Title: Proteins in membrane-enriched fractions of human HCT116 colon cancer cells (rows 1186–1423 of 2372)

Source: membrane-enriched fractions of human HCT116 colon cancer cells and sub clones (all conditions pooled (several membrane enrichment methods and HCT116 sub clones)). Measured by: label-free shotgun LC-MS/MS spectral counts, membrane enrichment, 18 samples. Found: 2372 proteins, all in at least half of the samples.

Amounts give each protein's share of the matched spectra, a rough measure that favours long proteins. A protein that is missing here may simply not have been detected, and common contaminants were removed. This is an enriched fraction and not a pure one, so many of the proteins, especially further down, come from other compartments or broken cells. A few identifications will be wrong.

Symbol,Protein name,Amount (%),Detected in
ATP5MF,"ATP synthase F(0) complex subunit f, mitochondrial",0.017,18/18
EXOSC6,Exosome complex component MTR3,0.017,14/18
TALDO1,Transaldolase,0.017,13/18
CADM4,Cell adhesion molecule 4,0.017,13/18
YBX3,Y-box-binding protein 3,0.017,18/18
DNAJC19,Mitochondrial import inner membrane translocase subunit TIM14,0.017,17/18
CPSF6,Cleavage and polyadenylation specificity factor subunit 6,0.016,12/18
GRWD1,Glutamate-rich WD repeat-containing protein 1,0.016,12/18
VASP,Vasodilator-stimulated phosphoprotein,0.016,18/18
SCP2,Non-specific lipid-transfer protein,0.016,14/18
SCO1,"Protein SCO1 homolog, mitochondrial",0.016,15/18
PRMT5,Protein arginine N-methyltransferase 5,0.016,16/18
STIM1,Stromal interaction molecule 1,0.016,15/18
NIPSNAP2,Protein NipSnap homolog 2,0.016,16/18
GDF15,Growth/differentiation factor 15,0.016,14/18
EPHB4,Ephrin type-B receptor 4,0.016,14/18
MSH6,DNA mismatch repair protein Msh6,0.016,18/18
TJP1,Tight junction protein 1,0.016,17/18
AHCTF1,Protein ELYS,0.016,18/18
SF1,Splicing factor 1,0.016,14/18
TPP1,Tripeptidyl-peptidase 1,0.016,14/18
DYNLL2,"Dynein light chain 2, cytoplasmic",0.016,12/18
PPM1G,Protein phosphatase 1G,0.016,13/18
KCNN4,Intermediate conductance calcium-activated potassium channel protein 4,0.016,12/18
LNPK,Endoplasmic reticulum junction formation protein lunapark,0.016,13/18
PYGB,"Glycogen phosphorylase, brain form",0.016,14/18
RPF2,Ribosome production factor 2 homolog,0.016,16/18
RAB9A,Ras-related protein Rab-9A,0.016,16/18
NDUFS4,"NADH dehydrogenase [ubiquinone] iron-sulfur protein 4, mitochondrial",0.016,15/18
DNMT1,DNA (cytosine-5)-methyltransferase 1,0.016,12/18
METAP1,Methionine aminopeptidase 1,0.016,12/18
LAMP2,Lysosome-associated membrane glycoprotein 2,0.016,16/18
MPZL1,Myelin protein zero-like protein 1,0.016,14/18
HMGB3,High mobility group protein B3,0.016,13/18
NDC1,Nucleoporin NDC1,0.016,13/18
PREP,Prolyl endopeptidase,0.016,12/18
APP,Amyloid-beta precursor protein,0.016,16/18
SGTA,Small glutamine-rich tetratricopeptide repeat-containing protein alpha,0.016,14/18
ERH,Enhancer of rudimentary homolog,0.016,16/18
RAD21,Double-strand-break repair protein rad21 homolog,0.016,16/18
MELTF,Melanotransferrin,0.016,12/18
RHOA,Transforming protein RhoA,0.016,11/18
SF3B6,Splicing factor 3B subunit 6,0.016,15/18
SEC63,Translocation protein SEC63 homolog,0.016,14/18
GFPT1,Glutamine--fructose-6-phosphate aminotransferase [isomerizing] 1,0.016,15/18
VANGL1,Vang-like protein 1,0.016,12/18
TPD52L2,Tumor protein D54,0.016,16/18
GMPS,GMP synthase [glutamine-hydrolyzing],0.016,11/18
ATAD3B,ATPase family AAA domain-containing protein 3B,0.016,16/18
PRPF3,U4/U6 small nuclear ribonucleoprotein Prp3,0.016,18/18
TPD52,Tumor protein D52,0.016,14/18
AK2,"Adenylate kinase 2, mitochondrial",0.016,12/18
PODXL,Podocalyxin,0.016,16/18
DHRS1,Dehydrogenase/reductase SDR family member 1,0.016,18/18
SURF6,Surfeit locus protein 6,0.016,15/18
PSMD12,26S proteasome non-ATPase regulatory subunit 12,0.016,15/18
YES1,Tyrosine-protein kinase Yes,0.016,12/18
PFKL,"ATP-dependent 6-phosphofructokinase, liver type",0.015,15/18
CEBPZ,CCAAT/enhancer-binding protein zeta,0.015,18/18
ZC3HAV1,Zinc finger CCCH-type antiviral protein 1,0.015,18/18
RPS27L,Ribosomal protein eS27-like,0.015,12/18
PPAN,Suppressor of SWI4 1 homolog,0.015,17/18
H1-10,Histone H1.10,0.015,12/18
NUP98,Nuclear pore complex protein Nup98-Nup96,0.015,14/18
CDS2,Phosphatidate cytidylyltransferase 2,0.015,12/18
PTPN1,Tyrosine-protein phosphatase non-receptor type 1,0.015,13/18
DNAJC16,DnaJ homolog subfamily C member 16,0.015,11/18
COPE,Coatomer subunit epsilon,0.015,15/18
GALK1,Galactokinase,0.015,15/18
SYMPK,Symplekin,0.015,15/18
ZC3H11A,Zinc finger CCCH domain-containing protein 11A,0.015,13/18
CYP2S1,Cytochrome P450 2S1,0.015,18/18
CANT1,Soluble calcium-activated nucleotidase 1,0.015,12/18
CBX1,Chromobox protein homolog 1,0.015,12/18
NDUFA2,NADH dehydrogenase [ubiquinone] 1 alpha subcomplex subunit 2,0.015,16/18
MAVS,Mitochondrial antiviral-signaling protein,0.015,17/18
STXBP2,Syntaxin-binding protein 2,0.015,14/18
CYP20A1,Cytochrome P450 20A1,0.015,13/18
TCEA1,Transcription elongation factor A protein 1,0.015,12/18
EIF4H,Eukaryotic translation initiation factor 4H,0.015,11/18
NUCB2,Nucleobindin-2,0.015,16/18
PUM3,Pumilio homolog 3,0.015,15/18
MIA2,Melanoma inhibitory activity protein 2,0.015,10/18
KRI1,Protein KRI1 homolog,0.015,16/18
RPL22,Large ribosomal subunit protein eL22,0.015,14/18
BAG6,Large proline-rich protein BAG6,0.015,18/18
CDC73,Parafibromin,0.015,15/18
ESRP1,Epithelial splicing regulatory protein 1,0.015,12/18
MAGED2,Melanoma-associated antigen D2,0.015,16/18
CDK5RAP3,CDK5 regulatory subunit-associated protein 3,0.015,13/18
LIMA1,LIM domain and actin-binding protein 1,0.015,12/18
STRAP,Serine-threonine kinase receptor-associated protein,0.015,12/18
CDC42BPA,Serine/threonine-protein kinase MRCK alpha,0.015,17/18
DNM2,Dynamin-2,0.015,15/18
TPM3,Tropomyosin alpha-3 chain,0.015,11/18
PPL,Periplakin,0.015,13/18
PPP2CA,Serine/threonine-protein phosphatase 2A catalytic subunit alpha isoform,0.015,15/18
AP2M1,AP-2 complex subunit mu,0.015,14/18
GDPD1,Lysophospholipase D GDPD1,0.014,13/18
ALDH9A1,4-trimethylaminobutyraldehyde dehydrogenase,0.014,13/18
NOL7,Nucleolar protein 7,0.014,17/18
TUBG1,Tubulin gamma-1 chain,0.014,16/18
CCDC124,Coiled-coil domain-containing protein 124,0.014,11/18
SYNGR2,Synaptogyrin-2,0.014,13/18
ALDH1A3,Retinaldehyde dehydrogenase 3,0.014,12/18
U2SURP,U2 snRNP-associated SURP motif-containing protein,0.014,13/18
CAT,Catalase,0.014,16/18
CD47,Leukocyte surface antigen CD47,0.014,14/18
CYCS,Cytochrome c,0.014,12/18
THEM6,Protein THEM6,0.014,12/18
ESD,S-formylglutathione hydrolase,0.014,12/18
NDUFB3,NADH dehydrogenase [ubiquinone] 1 beta subcomplex subunit 3,0.014,14/18
MFSD10,Major facilitator superfamily domain-containing protein 10,0.014,17/18
PAFAH1B2,Platelet-activating factor acetylhydrolase IB subunit alpha2,0.014,17/18
GAA,Lysosomal alpha-glucosidase,0.014,17/18
NHERF1,Na(+)/H(+) exchange regulatory cofactor NHE-RF1,0.014,11/18
PSMD5,26S proteasome non-ATPase regulatory subunit 5,0.014,14/18
ATP11A,Phospholipid-transporting ATPase IH,0.014,13/18
RAB3GAP2,Rab3 GTPase-activating protein non-catalytic subunit,0.014,16/18
UQCR10,Cytochrome b-c1 complex subunit 9,0.014,15/18
RBM17,Splicing factor 45,0.014,12/18
GSR,"Glutathione reductase, mitochondrial",0.014,11/18
NT5E,5'-nucleotidase,0.014,11/18
AIMP2,Aminoacyl tRNA synthase complex-interacting multifunctional protein 2,0.014,17/18
SRRM1,Serine/arginine repetitive matrix protein 1,0.014,14/18
COX7A2L,"Cytochrome c oxidase subunit 7A-related protein, mitochondrial",0.014,15/18
ZDHHC20,Palmitoyltransferase ZDHHC20,0.014,12/18
RAB4A,Ras-related protein Rab-4A,0.014,16/18
HDLBP,Vigilin,0.014,11/18
NELFCD,Negative elongation factor C/D,0.014,15/18
UBE2M,NEDD8-conjugating enzyme Ubc12,0.014,14/18
PSMA4,Proteasome subunit alpha type-4,0.014,17/18
DDX31,ATP-dependent DNA helicase DDX31,0.014,15/18
AGPAT5,1-acyl-sn-glycerol-3-phosphate acyltransferase epsilon,0.014,13/18
MMS19,MMS19 nucleotide excision repair protein homolog,0.014,17/18
GOLGA5,Golgin subfamily A member 5,0.014,13/18
PTTG1IP,Pituitary tumor-transforming gene 1 protein-interacting protein,0.014,11/18
MTPN,Myotrophin,0.014,17/18
EIF2AK2,"Interferon-induced, double-stranded RNA-activated protein kinase",0.014,14/18
NCKAP1,Nck-associated protein 1,0.014,17/18
BRAT1,Integrator complex assembly factor BRAT1,0.014,14/18
RBM15,RNA-binding protein 15,0.014,12/18
BNIP1,Vesicle transport protein SEC20,0.014,12/18
CLPTM1,Putative lipid scramblase CLPTM1,0.014,14/18
MAPRE1,Microtubule-associated protein RP/EB family member 1,0.014,11/18
LYAR,Cell growth-regulating nucleolar protein,0.014,11/18
GNL2,Nucleolar GTP-binding protein 2,0.014,17/18
MAK16,Protein MAK16 homolog,0.013,16/18
TMA16,Translation machinery-associated protein 16,0.013,12/18
HSD17B11,Estradiol 17-beta-dehydrogenase 11,0.013,16/18
NAP1L4,Nucleosome assembly protein 1-like 4,0.013,15/18
RAB6C,Ras-related protein Rab-6C,0.013,11/18
NAA15,"N-alpha-acetyltransferase 15, NatA auxiliary subunit",0.013,12/18
CAV2,Caveolin-2,0.013,15/18
ELOB,Elongin-B,0.013,14/18
ENPP4,Bis(5'-adenosyl)-triphosphatase ENPP4,0.013,11/18
RHOC,Rho-related GTP-binding protein RhoC,0.013,9/18
COPG2,Coatomer subunit gamma-2,0.013,16/18
SAR1A,Small COPII coat GTPase SAR1A,0.013,17/18
DPM1,Dolichol-phosphate mannosyltransferase subunit 1,0.013,17/18
ECHS1,"Enoyl-CoA hydratase, mitochondrial",0.013,15/18
STEAP3,Metalloreductase STEAP3,0.013,13/18
UBL4A,Ubiquitin-like protein 4A,0.013,17/18
ABCB10,"ATP-binding cassette sub-family B member 10, mitochondrial",0.013,12/18
MAN2A1,Alpha-mannosidase 2,0.013,13/18
RFC2,Replication factor C subunit 2,0.013,16/18
COA3,"Cytochrome c oxidase assembly factor 3 homolog, mitochondrial",0.013,18/18
CPSF7,Cleavage and polyadenylation specificity factor subunit 7,0.013,13/18
ARL8A,ADP-ribosylation factor-like protein 8A,0.013,12/18
MTX2,Metaxin-2,0.013,14/18
CUL3,Cullin-3,0.013,17/18
WDR46,WD repeat-containing protein 46,0.013,17/18
UPF1,Regulator of nonsense transcripts 1,0.013,13/18
ANP32A,Acidic leucine-rich nuclear phosphoprotein 32 family member A,0.013,13/18
CAPG,Macrophage-capping protein,0.013,12/18
MRPL17,Large ribosomal subunit protein bL17m,0.013,17/18
GALNT2,Polypeptide N-acetylgalactosaminyltransferase 2,0.013,12/18
LUC7L2,Putative RNA-binding protein Luc7-like 2,0.013,12/18
PRAF2,PRA1 family protein 2,0.013,11/18
RMDN1,Regulator of microtubule dynamics protein 1,0.013,15/18
ADRM1,Proteasomal ubiquitin receptor ADRM1,0.013,17/18
NUP188,Nucleoporin NUP188,0.013,17/18
PEX11B,Peroxisomal membrane protein 11B,0.013,14/18
ABCF1,ATP-binding cassette sub-family F member 1,0.013,12/18
ARHGEF1,Rho guanine nucleotide exchange factor 1,0.013,17/18
TOP2B,DNA topoisomerase 2-beta,0.013,11/18
COLGALT1,Procollagen galactosyltransferase 1,0.013,16/18
SEPTIN7,Septin-7,0.013,13/18
MRTO4,mRNA turnover protein 4 homolog,0.013,14/18
PFDN4,Prefoldin subunit 4,0.013,14/18
ERO1A,ERO1-like protein alpha,0.013,15/18
TBRG4,Protein TBRG4,0.013,18/18
STAT1,Signal transducer and activator of transcription 1-alpha/beta,0.013,15/18
WDR3,WD repeat-containing protein 3,0.013,12/18
KPNA6,Importin subunit alpha-7,0.013,14/18
MRPS31,Small ribosomal subunit protein mS31,0.013,17/18
CD46,Membrane cofactor protein,0.013,14/18
RAB2B,Ras-related protein Rab-2B,0.013,11/18
CPNE1,Copine-1,0.013,13/18
MCM6,DNA replication licensing factor MCM6,0.013,11/18
VAMP8,Vesicle-associated membrane protein 8,0.013,15/18
NDUFA11,NADH dehydrogenase [ubiquinone] 1 alpha subcomplex subunit 11,0.013,12/18
EIF4E,Eukaryotic translation initiation factor 4E,0.013,16/18
ETFDH,"Electron transfer flavoprotein-ubiquinone oxidoreductase, mitochondrial",0.012,15/18
PSMB3,Proteasome subunit beta type-3,0.012,18/18
SNRNP40,U5 small nuclear ribonucleoprotein 40 kDa protein,0.012,14/18
CCDC86,Coiled-coil domain-containing protein 86,0.012,16/18
HSD17B10,3-hydroxyacyl-CoA dehydrogenase type-2,0.012,16/18
NDUFB7,NADH dehydrogenase [ubiquinone] 1 beta subcomplex subunit 7,0.012,15/18
SDAD1,Protein SDA1 homolog,0.012,16/18
SPG7,Mitochondrial inner membrane m-AAA protease component paraplegin,0.012,14/18
COPZ1,Coatomer subunit zeta-1,0.012,13/18
DNM1L,Dynamin-1-like protein,0.012,13/18
RABAC1,Prenylated Rab acceptor protein 1,0.012,15/18
EXOSC10,Exosome complex component 10,0.012,13/18
MYO18A,Unconventional myosin-XVIIIa,0.012,16/18
ACOT9,"Acyl-coenzyme A thioesterase 9, mitochondrial",0.012,14/18
TSN,Translin,0.012,12/18
SF3B4,Splicing factor 3B subunit 4,0.012,11/18
NDUFA12,NADH dehydrogenase [ubiquinone] 1 alpha subcomplex subunit 12,0.012,16/18
TMEM126A,Transmembrane protein 126A,0.012,12/18
HINT1,Adenosine 5'-monophosphoramidase HINT1,0.012,11/18
PICALM,Phosphatidylinositol-binding clathrin assembly protein,0.012,17/18
TES,Testin,0.012,15/18
NPC1,NPC intracellular cholesterol transporter 1,0.012,12/18
EMC6,ER membrane protein complex subunit 6,0.012,12/18
ERGIC2,Endoplasmic reticulum-Golgi intermediate compartment protein 2,0.012,16/18
POLDIP3,Polymerase delta-interacting protein 3,0.012,15/18
TIMMDC1,"Complex I assembly factor TIMMDC1, mitochondrial",0.012,12/18
NPLOC4,Nuclear protein localization protein 4 homolog,0.012,17/18
MYG1,MYG1 exonuclease,0.012,14/18
DAD1,Dolichyl-diphosphooligosaccharide--protein glycosyltransferase subunit DAD1,0.012,16/18
ABCD1,ATP-binding cassette sub-family D member 1,0.012,12/18
ACTC1,"Actin, alpha cardiac muscle 1",0.012,11/18
RDX,Radixin,0.012,13/18
MRPL39,Large ribosomal subunit protein mL39,0.012,13/18
DYNC2H1,Cytoplasmic dynein 2 heavy chain 1,0.012,15/18
RIF1,Telomere-associated protein RIF1,0.012,16/18